Title: Rattus norvegicus Txndc15 – Thioredoxin domain-containing protein 15

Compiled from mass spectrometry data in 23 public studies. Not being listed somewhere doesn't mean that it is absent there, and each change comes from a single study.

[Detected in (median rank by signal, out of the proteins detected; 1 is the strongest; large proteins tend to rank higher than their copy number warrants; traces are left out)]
INS-1 832/13 cells [no. 1600 of 3200 (1 study)]
liver [no. 1700 of 3700 (5 studies, 1300 to 3500)]
PC12 cells [no. 1700 of 3600 (1 study)]
heart primordium [no. 2400 of 7200 (1 study)]
INS-1E cells [no. 3100 of 10000 (1 study)]
cardiomyocytes [no. 2300 of 4000 (1 study)]
INS-1 cells [no. 2600 of 5000 (1 study)]
primitive heart tube [no. 3100 of 7100 (1 study)]
cultured neuronal cells [no. 3100 of 6300 (1 study)]
RCS cells [no. 2300 of 3400 (1 study)]
cortical neurons [no. 2800 of 4700 (1 study)]
bone marrow mesenchymal stromal cells [no. 4200 of 7300 (1 study)]
kidney [no. 4900 of 7600 (2 studies, 4800 to 5100)]
hippocampus [no. 5700 of 8500 (2 studies, 5400 to 6000)]

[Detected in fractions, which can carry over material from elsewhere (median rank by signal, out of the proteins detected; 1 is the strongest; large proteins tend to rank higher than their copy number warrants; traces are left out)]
liver, microsomes [no. 1300 of 5400 (1 study)]
INS-1E cells, membranes [no. 1700 of 9300 (1 study)]
L6 myoblasts, membranes [no. 1800 of 6200 (1 study)]

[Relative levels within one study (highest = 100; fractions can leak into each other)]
fractions of INS-1E cells: membranes 100, whole 48, nucleus 27, cytoplasm 1

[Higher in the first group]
angiotumoroid (tumor cells plus microvascular fragments) vs microvascular fragment spheroid [angiotumoroids of primary rat breast tumor cells co-cultured with adipose-derived microvascular fragments in low-attachment culture vs spheroids of rat adipose-derived microvascular fragments grown in low-attachment culture]: 1.5-fold (n=4)

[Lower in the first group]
thapsigargin 200 nM (4 h) vs untreated [rat INS-1E insulinoma cells]: 2.1-fold (n=2)
thapsigargin 200 nM (16 h) vs untreated [rat INS-1E insulinoma cells]: 3.2-fold (n=2)
thapsigargin 200 nM (24 h) vs untreated [rat INS-1E insulinoma cells]: 3-fold (n=2)
7-day myotubes vs undifferentiated myoblasts [membrane-enriched fraction of rat L6 myoblast cell line differentiated into myotubes]: 1.5-fold (n=3)
Torin1 vs untreated, wild type [rat RCS chondrosarcoma cells]: 1.7-fold (n=4)

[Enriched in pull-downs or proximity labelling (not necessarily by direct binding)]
UV crosslinking vs no UV, after pacSph labelling [streptavidin pull-downs of pacSph-labelled sphingolipid-protein complexes from Sgpl1-knockout rat Ins1E cells]: 7.7-fold (n=4, technical repeats)

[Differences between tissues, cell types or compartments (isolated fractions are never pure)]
cytoplasm vs total lysate [Rattus norvegicus INS-1E cells]: 55-fold lower (n=3)
membrane fraction vs total lysate [Rattus norvegicus INS-1E cells]: 1.7-fold higher (n=3)
nucleus vs total lysate [Rattus norvegicus INS-1E cells]: 1.9-fold lower (n=3)